**Arabidopsis thaliana MCCB, Methylcrotonoyl-CoA carboxylase beta chain, mitochondrial**

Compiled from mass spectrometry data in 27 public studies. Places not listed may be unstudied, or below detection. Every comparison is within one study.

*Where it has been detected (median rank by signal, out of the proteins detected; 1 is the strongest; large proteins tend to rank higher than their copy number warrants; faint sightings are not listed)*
• seed [rank 2700 of 7800 (1 study)]
• shoot [rank 2500 of 6000 (3 studies, 2000 to 3700)]
• seedling [rank 2300 of 5200 (8 studies, middle half 1800 to 2800)]
• whole plant [rank 2200 of 4800 (4 studies, 1300 to 2900)]
• leaf [rank 1900 of 3400 (4 studies, 1400 to 2300)]
• leaf epidermis (Arabidopsis thaliana with Fusarium graminearum) [rank 2400 of 3600 (1 study)]
• root [rank 3800 of 6600 (5 studies, 1400 to 4800)]
• cell suspension culture [rank 3300 of 4800 (1 study)]

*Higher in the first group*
• Cvi-0 vs Col-0, imbibed seeds, polysomal fraction, in seeds of Arabidopsis thaliana accession Cvi-0 vs seeds of Arabidopsis thaliana accession Col-0: 1.9× (n=3)
• gun1-101 clpc1 double mutant (20 days) vs wild type (11 days), in seedlings of Arabidopsis thaliana Col-0: quantified only in gun1 clpc1 double (n=3)
• carbon starvation vs control with carbon, in Arabidopsis thaliana Col-0 plants: 3.6× (n=4)
• carbon starvation vs control with carbon, in atg5 knockout, in Arabidopsis thaliana plants: 3.5× (n=4)
• carbon starvation vs control with carbon, in atg7 knockout, in Arabidopsis thaliana plants: 4.4× (n=4)
• carbon starvation vs control with carbon, in atg8 nine-gene mutant, in Arabidopsis thaliana plants: 4.1× (n=4)

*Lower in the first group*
• nitrogen starvation vs control with nitrogen, in atg7 knockout, in Arabidopsis thaliana plants: 1.6× (n=4)
• nitrogen starvation vs control with nitrogen, in atg8 nine-gene mutant, in Arabidopsis thaliana plants: 1.6× (n=4)

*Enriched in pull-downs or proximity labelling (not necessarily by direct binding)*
• mtIF3-HA pull-down vs wild-type control pull-down, in anti-HA pull-downs from mitochondria purified from Arabidopsis thaliana: quantified only in mtIF3-HA (n=2)
• Turbo-FMT pull-down vs Turbo-YFP pull-down, in streptavidin pull-downs of biotinylated proteins from Arabidopsis thaliana seedlings: 4× (n=3)
• TurboID-ROP6 pull-down vs TurboID-YFP alone, both mock-treated, in streptavidin pull-downs from 7-day-old Arabidopsis thaliana seedlings expressing TurboID-Venus-ROP6 vs streptavidin pull-downs from 7-day-old Arabidopsis thaliana seedlings expressing TurboID-YFP: 7.1× (n=3)
• TurboID-ROP6 pull-down vs TurboID-YFP alone, both IAA-treated, in streptavidin pull-downs from 7-day-old Arabidopsis thaliana seedlings expressing TurboID-Venus-ROP6 vs streptavidin pull-downs from 7-day-old Arabidopsis thaliana seedlings expressing TurboID-YFP: 6.2× (n=3)